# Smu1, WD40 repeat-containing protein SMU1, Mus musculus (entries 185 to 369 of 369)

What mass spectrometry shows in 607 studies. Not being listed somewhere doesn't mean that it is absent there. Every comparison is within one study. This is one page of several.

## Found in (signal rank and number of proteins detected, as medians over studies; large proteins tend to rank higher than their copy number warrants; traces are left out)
- cortical cultures; #1700 of 4200 (1 study)
- tenocytes; #2000 of 6200 (1 study)
- Paneth cells; #1700 of 4600 (1 study)
- lymph node fibroblastic reticular cells; #1400 of 2800 (1 study)
- splenic red pulp macrophages; #2100 of 6400 (1 study)
- astrocytes; #2200 of 6800 (2 studies, 1400 to 2900)
- colon crypt stem cells; #1000 of 1600 (1 study)
- sublingual gland; #1600 of 3900 (1 study)
- liver-recruited macrophages; #1800 of 4600 (1 study)
- dorsal root ganglion macrophages; #1200 of 1900 (1 study)
- thoracic aorta; #2400 of 7900 (1 study)
- hippocampal neurons; #2300 of 7300 (2 studies, 1800 to 2800)
- lung; #2100 of 6000 (16 studies, middle half 1700 to 2400)
- mini-oocytes; #2100 of 6000 (1 study)
- ileum; #2200 of 6100 (1 study)
- calvaria; #1900 of 4600 (1 study)
- stomach; #2400 of 7700 (3 studies, 2000 to 2700)
- lens; #1600 of 3100 (2 studies, 1400 to 1700)
- pericytes; #2000 of 5000 (1 study)
- hypothalamus; #2200 of 6300 (5 studies, 2200 to 3700)
- Paneth cells (Mus musculus with Salmonella enterica); #1900 of 4600 (1 study)
- submandibular gland; #1800 of 3900 (1 study)
- kidney; #2200 of 5800 (20 studies, middle half 1800 to 2600)
- bEnd.3 cells; #2100 of 5300 (2 studies, 1500 to 2700)
- NCU10K cells; #1700 of 3600 (1 study)
- muscle-tendon junction; #1700 of 3400 (1 study)
- dorsal root ganglion; #2600 of 7900 (3 studies, 1600 to 3400)
- nucleus pulposus; #2000 of 4300 (1 study)
- brain; #2300 of 6000 (27 studies, middle half 2000 to 2800)
- Pfa1 embryonic fibroblasts; #1300 of 1900 (1 study)
- colon; #1900 of 3900 (9 studies, middle half 1800 to 2100)
- distal colon; #2400 of 6000 (1 study)
- pancreatic islets; #2600 of 7200 (4 studies, 1700 to 3400)
- late 1-cell embryo; #2300 of 5200 (2 studies, 2100 to 2400)
- subcutaneous adipose tissue; #2900 of 8700 (1 study)
- cardiac endothelial cells; #1400 of 2100 (1 study)
- proximal colon; #2400 of 5900 (1 study)
- aortic root; #1500 of 2400 (1 study)
- MPC3 cells; #1600 of 2500 (1 study)
- granulosa cells; #1800 of 3200 (1 study)
- calvarial osteoblasts; #2200 of 4800 (1 study)
- brainstem; #2200 of 5000 (2 studies, 2200 to 2300)
- visceral adipose tissue; #3000 of 8700 (1 study)
- liver; #2300 of 5300 (64 studies, middle half 1900 to 2700)
- synovial fluid cells; #1800 of 3100 (1 study)
- cerebral cortex; #2400 of 5600 (12 studies, middle half 2100 to 2700)
- skeletal muscle; #2400 of 5600 (4 studies, 1200 to 2800)
- aorta; #2200 of 4600 (2 studies, 1600 to 2800)
- mixed forebrain culture; #1900 of 3300 (1 study)
- morula; #2200 of 4300 (2 studies, 1700 to 2600)
- hippocampal graft (Homo sapiens with Mus musculus); #2900 of 7600 (1 study)
- forepaw; #2000 of 3500 (1 study)
- right atrium; #2500 of 5500 (2 studies, 2100 to 2800)
- tendon; #2000 of 3600 (1 study)
- gonadal adipose tissue; #2700 of 6400 (1 study)
- glomerulus; #2400 of 5100 (4 studies, 1100 to 3000)
- peritoneal exudate cells; #2300 of 4700 (1 study)
- left atrium; #2500 of 5300 (2 studies, 2100 to 2900)
- cortico-hippocampal neurons; #2200 of 4000 (1 study)
- diaphragm; #2700 of 6100 (1 study)
- gonadal white adipocytes; #3000 of 7600 (1 study)
- epididymal white adipose tissue; #2600 of 5500 (4 studies, 2000 to 3900)
- subcutaneous white adipose tissue; #3000 of 7100 (2 studies, 2600 to 3400)
- peritoneal mast cells; #2500 of 4700 (1 study)
- cardiomyocytes; #2800 of 5800 (2 studies, 2400 to 3100)
- mast cells; #3000 of 6600 (1 study)
- muscle; #2200 of 3500 (2 studies, 1900 to 2400)
- heart; #2600 of 4800 (16 studies, middle half 2400 to 3000)
- brown adipose tissue; #2900 of 6000 (5 studies, 2300 to 3100)
- hippocampus; #2700 of 5200 (21 studies, middle half 2300 to 3100)
- back skin; #2300 of 3600 (1 study)
- quadriceps muscle; #2100 of 3100 (1 study)
- corpus callosum; #2800 of 5100 (2 studies, 2700 to 2800)
- striatum; #3000 of 6100 (6 studies, 2800 to 4600)
- prefrontal cortex; #2900 of 5600 (4 studies, 2500 to 3400)
- soleus muscle; #2900 of 5000 (3 studies, 2600 to 3400)
- sciatic nerve; #3400 of 6700 (4 studies, 1700 to 3900)
- cecum; #2700 of 4200 (1 study)
- circle of Willis; #2600 of 4000 (1 study)
- cortex; #2700 of 4200 (1 study)
- midbrain; #3000 of 5100 (1 study)
- heart left ventricle; #2800 of 4200 (3 studies, 1700 to 3100)
- adipose tissue; #3500 of 6500 (1 study)
- full-grown oocytes; #2800 of 4200 (1 study)
- sperm; #3100 of 4600 (2 studies, 2900 to 3200)
- late 2-cell embryo; #3300 of 5200 (2 studies)
- right ventricle; #3300 of 4900 (3 studies, 2300 to 3500)
- left ventricle; #3400 of 4900 (4 studies, 2400 to 3500)
- kidney tubules; #4500 of 6600 (1 study)

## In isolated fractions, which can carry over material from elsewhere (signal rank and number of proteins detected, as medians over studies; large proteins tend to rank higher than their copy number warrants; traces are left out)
- liver, pericentric heterochromatin; #110 of 2100 (1 study)
- forebrain excitatory neurons, nucleus; #150 of 2100 (1 study)
- embryonic stem cells, nuclear extract; #200 of 3200 (2 studies, 180 to 210)
- brain, nucleus; #200 of 3100 (1 study)
- liver, nucleus; #200 of 2800 (1 study)
- early differentiated embryonic stem cells, chromatin; #250 of 4200 (1 study)
- brain, pericentric heterochromatin; #220 of 2800 (1 study)
- pluripotent stem cells, chromatin; #310 of 5600 (1 study)
- pachytene/diplotene/diakinesis spermatocytes, chromatin; #190 of 2000 (1 study)
- epiblast stem cells, chromatin; #310 of 4000 (1 study)
- leptotene/zygotene spermatocytes, chromatin; #200 of 1700 (1 study)
- embryonic stem cells, chromatin; #320 of 3400 (6 studies, 180 to 760)
- embryonic fibroblasts, chromatin gradient fraction 4; #270 of 1900 (1 study)
- embryonic fibroblasts, chromatin gradient fraction 2; #270 of 1900 (1 study)
- embryonic fibroblasts, chromatin gradient fraction 3; #270 of 990 (1 study)
- embryonic stem cells, nucleus; #640 of 5400 (2 studies, 380 to 900)
- retina outer nuclear layer, outer nuclear layer; #500 of 3200 (1 study)
- C2C12 cells, nucleus; #710 of 5800 (1 study)
- liver, nuclear extract; #820 of 6500 (1 study)
- J774 macrophages, light membranes; #580 of 3100 (1 study)
- RAW264.7 cells, phagosomes; #640 of 2800 (1 study)
- bone marrow, membranes; #1200 of 8500 (1 study)
- bone marrow, cytoplasm; #1100 of 7300 (1 study)
- kidney, nuclear extract; #1200 of 7200 (1 study)
- stem cells, chromatin; #950 of 4600 (1 study)
- lung, nuclear extract; #1200 of 7400 (1 study)
- hepatic stellate cells, membranes; #890 of 3900 (1 study)
- pancreas, soluble fraction; #1000 of 4000 (1 study)
- embryonic stem cells, cytosol; #960 of 3300 (1 study)
- bone marrow neutrophils, neutrophil extracellular traps; #1200 of 4600 (1 study)
- brain microvessels, microvascular fragments; #1700 of 9100 (1 study)
- mesothelial cells, membranes; #1400 of 6000 (1 study)
- MH-S cells, extracellular vesicles; #1200 of 4300 (1 study)
- small intestinal epithelial cells, membranes; #1800 of 6400 (1 study)
- cerebral cortex, synaptoneurosomes; #2100 of 8600 (1 study)

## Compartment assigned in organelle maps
- nucleus; liver, RAW264.7 cells
- nucleus, non-chromatin; E14TG2a cells

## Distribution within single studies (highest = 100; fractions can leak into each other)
- right atrium 100, left atrium 93, left ventricle 47, right ventricle 44
- MII oocytes 100, late 1-cell embryo 74, late 2-cell embryo 31
- blastocyst 100, MII oocytes 61, late 1-cell embryo 40, 8-cell embryo 38, down to late 2-cell embryo 22
- microglia 100, BV-2 cells 38, cultured microglia 29
- small intestine 100, bone marrow 78, large intestine 74, spleen 65, down to liver 31
- paw skin 100, dorsal root ganglion 61, dorsal spinal cord 49, sciatic nerve 41
- fractions of neural stem cells: nucleus 100, whole 19, cytosol 15

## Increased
- 8-cell embryo vs 4-cell embryo, in mouse oocytes and preimplantation embryos: 1.6x (n=3)
- blastocyst vs full-grown oocyte, in blastocysts from C57BL/6J female x PWK/PhJ male mice, cultured in vitro from 8-cell embryos vs full-grown oocytes of C57BL/6J female mice: quantified only in Blastocyst (n=2)
- CYLD-deficient vs wild-type, day 4 of reprogramming, in mouse embryonic fibroblasts and early iPSC colonies during reprogramming with Yamanaka factors: 1.6x (n=3)
- Rbm20 R636Q knock-in vs wild type, in NP-40 soluble fraction of left ventricles of 14-17 week old mice: 1.3x (n=6)
- unilateral ureteral obstruction vs sham operation, in kidney of adult mice: 4x (n=5)
- K6W-Ub transgenic vs wild type, at postnatal day 1, in whole lenses of postnatal day 1 C57BL/6J mice: 1.3x (n=3)
- SEKI melanoma xenograft cachexia vs tumour-free controls, females, in liver of BALB/c nude mice: 1.4x (n=2)
- SEKI melanoma xenograft cachexia vs tumour-free controls, males, in liver of BALB/c nude mice: 1.5x (n=2)
- osmotic stress (sucrose 450 mosm/L, 24 h) vs control medium, both Bpgm knockdown, in mouse embryonic fibroblast (MEF) cells: 1.6x (n=5)
- 4F mini-oocytes (day 21) vs in vivo fully grown oocytes, in oocyte-like cells (mini-oocytes) induced in culture from mouse embryonic stem cells vs fully grown oocytes collected from ovaries of mice: 3x (n=3)
- 8F mini-oocytes (day 21) vs in vivo fully grown oocytes, in oocyte-like cells (mini-oocytes) induced in culture from mouse embryonic stem cells vs fully grown oocytes collected from ovaries of mice: 3x (n=3)
- 24 h 2D culture of primary hepatocytes vs whole liver, in primary hepatocytes isolated from liver of adult male C57BL/6NTac mice and 2D-cultured vs liver of adult male C57BL/6NTac mice: 2.1x (n=8)

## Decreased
- activated vs naive, in primary B cells from mouse lymph nodes: 1.6x (n=3)
- anti-CD40 + IL-4 (40 h) vs naive, in B cells purified from lymph nodes of adult C57BL/6 mice: 1.5x (n=3)
- anti-IgM + IL-4 (40 h) vs naive, in B cells purified from lymph nodes of adult C57BL/6 mice: 1.5x (n=3)
- 4 weeks vs 1 week of age, in brain of C57BL/6J mice: 1.5x (n=9)
- cycloheximide (9 h) vs untreated (9 h), in cultured early preimplantation embryos of mice: 2x (n=2)
- cycloheximide (12 h) vs untreated (12 h), in cultured early preimplantation embryos of mice: 2.3x (n=2)
- high-fat diet-induced obesity vs chow-fed control, in inguinal white adipose tissue of adult male C57BL/6J mice: 1.8x (n=5)
- 4 weeks vs 1 week of age, in kidney of C57BL/6J mice: 1.7x (n=10)
- Slc33a1 knockout with empty vector vs Slc33a1 cDNA add-back, in Slc33a1 knockout KPK mouse lung cancer cells: 1.4x (n=3)
- late 1-cell embryo vs MII oocyte, in mouse oocytes and preimplantation embryos: 1.5x (n=3)
- late 2-cell embryos vs late 1-cell embryos, in late 2-cell embryos of B6D2F1 mice vs late 1-cell embryos of B6D2F1 mice: 2.4x (n=2)
- late 2-cell embryo vs late 1-cell embryo, in mouse oocytes and preimplantation embryos: 1.8x (n=3)
- valinomycin with oleic acid vs valinomycin alone, in mouse NIH-3T3 fibroblasts: quantified only in Valinomycin (n=3)
- postnatal day 15 vs day 10, in oocytes isolated from mouse ovaries: 1.8x (n=6)
- IFN-γ activation vs resting, in phagosomes isolated from RAW264.7 mouse macrophages: 1.7x (n=3)

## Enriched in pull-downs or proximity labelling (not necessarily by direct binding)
- Myc-BirA*-TRIM9 deltaRING pull-down vs Myc-BirA* alone, in streptavidin pull-downs of biotinylated proteins from cultured mouse embryonic cortical neurons: 2.7x (n=2)
- Myc-BirA*-TRIM67 deltaRING pull-down vs Myc-BirA* alone, in streptavidin pull-downs of biotinylated proteins from cultured mouse embryonic cortical neurons: 2.6x (n=2)
- EdU pulse-chase (2 h) vs DMSO control with 2 h chase, in streptavidin pull-downs of EdU-labelled DNA-bound proteins from murine polyomavirus-infected C57 mouse embryonic fibroblasts: 4.3x (n=5)
- wild-type Morc3-3xFLAG rescue pull-down vs untagged control pull-down, in anti-FLAG pull-downs from crosslinked chromatin of mouse embryonic stem cells: quantified only in Morc3 wt rescue (n=3)
- GR ChIP vs IgG ChIP, low-fat diet, in anti-GR chromatin pull-downs from liver of mice on a low-fat diet vs anti-IgG chromatin pull-downs from liver of mice on a low-fat diet: quantified only in LF GR (n=3)
- GR ChIP vs IgG ChIP, high-fat diet, in anti-GR chromatin pull-downs from liver of mice on a high-fat diet vs anti-IgG chromatin pull-downs from liver of mice on a high-fat diet: quantified only in HF GR (n=3)
- TRF2 ChIP vs IgG ChIP, in ChIP pull-downs of crosslinked chromatin from mouse liver: 2.1x (n=4)
- wild-type SFPQ pull-down vs empty vector, in co-immunoprecipitations from mouse N2A cells expressing HA-tagged human SFPQ variants or empty vector: 2.3x (n=4)
- EED pull-down from wild-type vs Eed knockout cells, in anti-EED pull-downs from mouse trophoblast stem cells: 3.8x (n=3)

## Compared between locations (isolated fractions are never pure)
- brain capillary fraction vs whole brain lysate, in Mus musculus: 2.2x higher (n=4)
- isolated brain endothelial cells vs full brain tissue, in Mus musculus: 6.1x higher (n=4)
- cerebellum vs frontal cortex, in Mus musculus: 1.7x higher (n=8)
- oligodendrocyte nuclei vs neuronal nuclei, in Mus musculus nucleus: 2.6x higher (n=4)
- dentate gyrus granule cells vs CA pyramidal cells, in Mus musculus: 2.4x higher (n=2)
- nuclear extract vs cytosolic fraction, in fractions of E14 mouse embryonic stem cells: 6.3x higher (n=2)
- kidney vs liver, ZT7, in Mus musculus nuclear extract: 1.8x lower (n=3)
- left atrium vs left ventricle, in heart tissue of mice: 2x higher (n=3)
- lung vs liver, ZT7, in Mus musculus nuclear extract: 3x lower (n=3)
- nucleus vs whole cell input, in mouse neural stem cells: 5.3x higher (n=4)
- nucleus vs cytosol, in mouse neural stem cells: 6.6x higher (n=4)
- pDC vs cDC1, in Mus musculus: 1.5x lower (n=4)
- outer nuclear layer vs photoreceptor segments, in control mice, in Mus musculus: 4.1x higher (n=6)
- right atrium vs right ventricle, in heart tissue of mice: 2.3x higher (n=3)
- TIS vs parental cell lysate, in Mus musculus T-cell blasts: 5.3x lower (n=3)
- exosomes vs parental cell lysate, in Mus musculus T-cell blasts: 6.7x lower (n=3)